## TG 16:0_28:1

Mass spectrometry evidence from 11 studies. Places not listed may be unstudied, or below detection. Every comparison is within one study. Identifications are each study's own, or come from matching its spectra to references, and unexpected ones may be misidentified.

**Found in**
blood plasma (Homo sapiens): 3 studies
blood serum (Bos taurus): 1 study
melanoma xenograft tumor (Homo sapiens with Mus musculus): 1 study
blood serum (Homo sapiens): 1 study
umbilical cord blood plasma (Homo sapiens): 1 study
MCF-7 cells (Homo sapiens): 1 study
T-47D cells (Homo sapiens): 1 study
A549 cells (Homo sapiens): 1 study
blood plasma (Mus musculus): 1 study
liver (Mus musculus): 1 study

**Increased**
long-chain triglyceride ketogenic diet vs control diet [plasma of mice bearing A375 human melanoma xenografts]: 6.9x (n=11)
LCT-MCT ketogenic diet vs control diet [plasma of mice bearing A375 human melanoma xenografts]: 80x (n=10)
long-chain triglyceride ketogenic diet vs control diet [plasma of mice bearing WM3000 human melanoma xenografts]: 15x (n=12)
LCT-MCT ketogenic diet vs control diet [plasma of mice bearing WM3000 human melanoma xenografts]: 190x (n=12); this study has 3 more such comparisons
TLR4 ligand (48 h) vs no ligand, both preloaded with acetylated LDL [bone marrow-derived macrophages from male C57BL/6J mice]: quantified only in TLR4 + AcLDL (n=4)
TLR7 ligand (48 h) vs no ligand, both preloaded with acetylated LDL [bone marrow-derived macrophages from male C57BL/6J mice]: quantified only in TLR7 + AcLDL (n=4)
giredestrant (1 nM, 7 days) vs DMSO [human MCF-7 breast cancer cells]: 1.5x (n=4)
giredestrant plus palbociclib (7 days) vs DMSO [human MCF-7 breast cancer cells]: 1.9x (n=4)
LCT-MCT ketogenic diet vs control diet [A375 human melanoma xenograft tumors in mice]: 1.5x (n=10)

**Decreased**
chronic 10% CCl4 vs olive oil control [liver of adult male mice]: 1.9x (n=6)
giredestrant plus palbociclib (7 days) vs DMSO [human T-47D breast cancer cells]: 1.9x (n=4)